# Zea mays ZEAMMB73_Zm00001d011087 – Actin-7

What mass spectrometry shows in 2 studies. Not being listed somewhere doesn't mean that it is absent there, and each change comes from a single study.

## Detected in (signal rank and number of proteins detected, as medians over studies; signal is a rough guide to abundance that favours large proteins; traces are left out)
root (Zea mays with Herbaspirillum seropedicae): #10 of 1000 (1 study)
embryo: #150 of 1700 (1 study)
callus: #140 of 1400 (1 study)

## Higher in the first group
callus induced from mature embryo (one month) vs mature embryo — callus induced in culture from mature zygotic embryos of maize Tuxpeño VS-535 vs mature zygotic embryos of maize Tuxpeño VS-535 — 2.1× (n=3)

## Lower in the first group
mature embryo vs immature embryo — mature zygotic embryos of maize Tuxpeño VS-535 vs immature zygotic embryos of maize Tuxpeño VS-535 — 1.5× (n=3)